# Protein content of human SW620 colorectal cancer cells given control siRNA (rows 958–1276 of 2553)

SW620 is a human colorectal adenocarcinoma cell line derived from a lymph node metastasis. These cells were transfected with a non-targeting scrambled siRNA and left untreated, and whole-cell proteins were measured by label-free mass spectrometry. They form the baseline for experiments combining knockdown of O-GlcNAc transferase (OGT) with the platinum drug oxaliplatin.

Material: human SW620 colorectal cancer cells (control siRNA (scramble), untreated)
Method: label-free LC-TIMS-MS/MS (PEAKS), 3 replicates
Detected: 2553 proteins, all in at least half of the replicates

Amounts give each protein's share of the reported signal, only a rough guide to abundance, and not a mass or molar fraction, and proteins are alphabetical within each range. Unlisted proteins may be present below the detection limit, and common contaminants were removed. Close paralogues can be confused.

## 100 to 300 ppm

| gene | accession |
| --- | --- |
| ABCD3 | P28288 |
| ADH5 | P11766 |
| ADNP | Q9H2P0 |
| AGK | Q53H12 |
| ANP32E | Q9BTT0 |
| AP3D1 | O14617 |
| ATP1B3 | P54709 |
| ATP5MK | Q96IX5 |
| ATXN10 | Q9UBB4 |
| BCAP31 | P51572 |
| BCAS2 | O75934 |
| BIN1 | O00499 |
| BLMH | Q13867 |
| BOLA2 | Q9H3K6 |
| BUD31 | P41223 |
| BZW1 | Q7L1Q6 |
| CARS1 | P49589 |
| CD109 | Q6YHK3 |
| CDC37 | Q16543 |
| CDC5L | Q99459 |
| CHERP | Q8IWX8 |
| CKMT1A | P12532 |
| CNOT9 | Q92600 |
| COMMD9 | Q9P000 |
| COQ9 | O75208 |
| CORO1B | Q9BR76 |
| CPNE3 | O75131 |
| CREG1 | O75629 |
| CTPS1 | P17812 |
| CUL4A | Q13619 |
| CYRIB | Q9NUQ9 |
| DHX38 | Q92620 |
| DIAPH1 | O60610 |
| DNM2 | P50570 |
| DNMT1 | P26358 |
| DSTN | P60981 |
| DYNLT1 | P63172 |
| ECI1 | P42126 |
| EIF2S2 | P20042 |
| ERO1A | Q96HE7 |
| FAF2 | Q96CS3 |
| FAM136A | Q96C01 |
| FLII | Q13045 |
| GLO1 | Q04760 |
| GLYR1 | Q49A26 |
| GORASP2 | Q9H8Y8 |
| GRB2 | P62993 |
| H1-5 | P16401 |
| H3C1 | P68431 |
| IPO9 | Q96P70 |
| ITGA6 | P23229 |
| JPT1 | Q9UK76 |
| LETM1 | O95202 |
| LSM12 | Q3MHD2 |
| MIX23 | Q4VC31 |
| MRPS26 | Q9BYN8 |
| MRPS30 | Q9NP92 |
| MSH6 | P52701 |
| NDUFA10 | O95299 |
| NEDD8 | Q15843 |
| NIPSNAP2 | O75323 |
| NUP93 | Q8N1F7 |
| NUP98 | P52948 |
| OGT | O15294 |
| OXCT1 | P55809 |
| PAFAH1B2 | P68402 |
| PDLIM5 | Q96HC4 |
| PDXK | O00764 |
| PFDN6 | O15212 |
| PHF6 | Q8IWS0 |
| PKP3 | Q9Y446 |
| PLRG1 | O43660 |
| PPP1CC | P36873 |
| PPP2CA | P67775 |
| PPP2R2A | P63151 |
| PRKAR2A | P13861 |
| PSMB7 | Q99436 |
| PSMG4 | Q5JS54 |
| PWP2 | Q15269 |
| PYGB | P11216 |
| RAB10 | P61026 |
| RAB1A | P62820 |
| RBM25 | P49756 |
| RBM27 | Q9P2N5 |
| RCN1 | Q15293 |
| RPA1 | P27694 |
| RPL14 | P50914 |
| RPL35 | P42766 |
| RPS23 | P62266 |
| SEC22B | O75396 |
| SEC61A1 | P61619 |
| SF3B6 | Q9Y3B4 |
| SGPL1 | O95470 |
| SGTA | O43765 |
| SLC25A24 | Q6NUK1 |
| SLC25A6 | P12236 |
| SMC1A | Q14683 |
| SNRNP40 | Q96DI7 |
| SQOR | Q9Y6N5 |
| SRSF6 | Q13247 |
| SUCLG2 | Q96I99 |
| TBCA | O75347 |
| TBL1XR1 | Q9BZK7 |
| TERF2IP | Q9NYB0 |
| THOC6 | Q86W42 |
| THOP1 | P52888 |
| TIMM9 | Q9Y5J7 |
| TMED10 | P49755 |
| TMEM43 | Q9BTV4 |
| TNPO3 | Q9Y5L0 |
| TPP2 | P29144 |
| TSR1 | Q2NL82 |
| UBA2 | Q9UBT2 |
| UBA6 | A0AVT1 |
| UBQLN1 | Q9UMX0 |
| UQCRH | P07919 |
| USP14 | P54578 |
| UTP14A | Q9BVJ6 |
| VPS29 | Q9UBQ0 |
| WDR36 | Q8NI36 |

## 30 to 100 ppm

| gene | accession |
| --- | --- |
| AATF | Q9NY61 |
| ADAM10 | O14672 |
| ADRM1 | Q16186 |
| AFG3L2 | Q9Y4W6 |
| ALKBH5 | Q6P6C2 |
| AP1G1 | O43747 |
| AP2B1 | P63010 |
| AQR | O60306 |
| ARFIP1 | P53367 |
| ARL8B | Q9NVJ2 |
| ARPC3 | O15145 |
| ATAD3B | Q5T9A4 |
| ATP5F1D | P30049 |
| BAZ1B | Q9UIG0 |
| BZW2 | Q9Y6E2 |
| CCNB1 | P14635 |
| CIAPIN1 | Q6FI81 |
| CLPTM1L | Q96KA5 |
| CLUH | O75153 |
| COPS2 | P61201 |
| COX17 | Q14061 |
| COX5A | P20674 |
| COX7C | P15954 |
| CSNK2A2 | P19784 |
| CSNK2B | P67870 |
| CSRP1 | P21291 |
| CSRP2 | Q16527 |
| CTCF | P49711 |
| CTNNBL1 | Q8WYA6 |
| CTSB | P07858 |
| CYB5R3 | P00387 |
| CYC1 | P08574 |
| DAP3 | P51398 |
| DDX20 | Q9UHI6 |
| DDX23 | Q9BUQ8 |
| DDX56 | Q9NY93 |
| DECR1 | Q16698 |
| DHX30 | Q7L2E3 |
| DIS3 | Q9Y2L1 |
| DNAAF5 | Q86Y56 |
| DNAJA2 | O60884 |
| DNAJB11 | Q9UBS4 |
| DPYSL3 | Q14195 |
| DYNC1LI1 | Q9Y6G9 |
| DYNLRB1 | Q9NP97 |
| EIF2A | Q9BY44 |
| EIF2AK2 | P19525 |
| EIF3G | O75821 |
| EIF3J | O75822 |
| ELOC | Q15369 |
| EML4 | Q9HC35 |
| ENOPH1 | Q9UHY7 |
| EPHX1 | P07099 |
| EXOSC3 | Q9NQT5 |
| EXOSC4 | Q9NPD3 |
| EXOSC7 | Q15024 |
| FAU | P62861 |
| FKBP11 | Q9NYL4 |
| FKBP1A | P62942 |
| FLOT1 | O75955 |
| GATD3 | P0DPI2 |
| GCSH | P23434 |
| GIGYF2 | Q6Y7W6 |
| GRHPR | Q9UBQ7 |
| GTF2F1 | P35269 |
| H1-4 | P10412 |
| HARS1 | P12081 |
| HDAC1 | Q13547 |
| HDHD5 | Q9BXW7 |
| HIBADH | P31937 |
| HMBS | P08397 |
| HPDL | Q96IR7 |
| IAH1 | Q2TAA2 |
| IDH3G | P51553 |
| LACTB2 | Q53H82 |
| LAD1 | O00515 |
| LAMP2 | P13473 |
| LAMTOR1 | Q6IAA8 |
| LIN7C | Q9NUP9 |
| LLPH | Q9BRT6 |
| LRRC47 | Q8N1G4 |
| MAGED2 | Q9UNF1 |
| MISP | Q8IVT2 |
| MMGT1 | Q8N4V1 |
| MMS19 | Q96T76 |
| MOGS | Q13724 |
| MRPL21 | Q7Z2W9 |
| MRPL39 | Q9NYK5 |
| MRPL4 | Q9BYD3 |
| MRPL40 | Q9NQ50 |
| MRPS22 | P82650 |
| MRPS28 | Q9Y2Q9 |
| MRPS7 | Q9Y2R9 |
| MT-CO2 | P00403 |
| MTX1 | Q13505 |
| MYO1C | O00159 |
| NAPA | P54920 |
| NCAPH | Q15003 |
| NDUFA13 | Q9P0J0 |
| NDUFAF2 | Q8N183 |
| NDUFS2 | O75306 |
| NGDN | Q8NEJ9 |
| NIBAN2 | Q96TA1 |
| NKD1 | Q969G9 |
| NLN | Q9BYT8 |
| NOL11 | Q9H8H0 |
| NOL6 | Q9H6R4 |
| NOL9 | Q5SY16 |
| NOMO2 | Q5JPE7 |
| NOP2 | P46087 |
| NUP133 | Q8WUM0 |
| NUP188 | Q5SRE5 |
| NUP50 | Q9UKX7 |
| NUP58 | Q9BVL2 |
| NUP88 | Q99567 |
| NXF1 | Q9UBU9 |
| OCIAD2 | Q56VL3 |
| OSBP | P22059 |
| OSBPL8 | Q9BZF1 |
| PAIP1 | Q9H074 |
| PDHA1 | P08559 |
| PDS5B | Q9NTI5 |
| PGLS | O95336 |
| PIR | O00625 |
| PLOD3 | O60568 |
| PNN | Q9H307 |
| POLE3 | Q9NRF9 |
| POLR2A | P24928 |
| POLR2C | P19387 |
| POLR2J | P52435 |
| PPP1CB | P62140 |
| PPP1R7 | Q15435 |
| PREB | Q9HCU5 |
| PRPF31 | Q8WWY3 |
| PRPS2 | P11908 |
| PSMD12 | O00232 |
| PTBP3 | O95758 |
| PTCD3 | Q96EY7 |
| PTPA | Q15257 |
| PTPN1 | P18031 |
| PTRH2 | Q9Y3E5 |
| QDPR | P09417 |
| RAB2A | P61019 |
| RAB6A | P20340 |
| RAD21 | O60216 |
| RBM10 | P98175 |
| RBM26 | Q5T8P6 |
| RBM4 | Q9BWF3 |
| RBM8A | Q9Y5S9 |
| RECQL | P46063 |
| RFC4 | P35249 |
| RFC5 | P40937 |
| RIF1 | Q5UIP0 |
| SART1 | O43290 |
| SEC13 | P55735 |
| SEC24C | P53992 |
| SF3A2 | Q15428 |
| SLC25A11 | Q02978 |
| SMARCA4 | P51532 |
| SMARCC2 | Q8TAQ2 |
| SMCHD1 | A6NHR9 |
| SNRNP70 | P08621 |
| SNRPB2 | P08579 |
| SON | P18583 |
| SPTLC1 | O15269 |
| SRP9 | P49458 |
| SRPRA | P08240 |
| SRSF11 | Q05519 |
| SRSF5 | Q13243 |
| STAU1 | O95793 |
| SUMO1 | P63165 |
| TBCB | Q99426 |
| TBL3 | Q12788 |
| TCOF1 | Q13428 |
| TES | Q9UGI8 |
| TEX10 | Q9NXF1 |
| TIAL1 | Q01085 |
| TIMM8A | O60220 |
| TJP1 | Q07157 |
| TMED7 | Q9Y3B3 |
| TP53 | P04637 |
| TRA2A | Q13595 |
| TRIM25 | Q14258 |
| TRMT10C | Q7L0Y3 |
| TSFM | P43897 |
| TST | Q16762 |
| TWF2 | Q6IBS0 |
| TXNL1 | O43396 |
| UBAP2 | Q5T6F2 |
| UBE2V1 | Q13404 |
| UTP15 | Q8TED0 |
| UTP20 | O75691 |
| VAC14 | Q08AM6 |
| VASP | P50552 |
| VAT1 | Q99536 |
| YARS2 | Q9Y2Z4 |
| YBX3 | P16989 |
| ZMPSTE24 | O75844 |
| ZYX | Q15942 |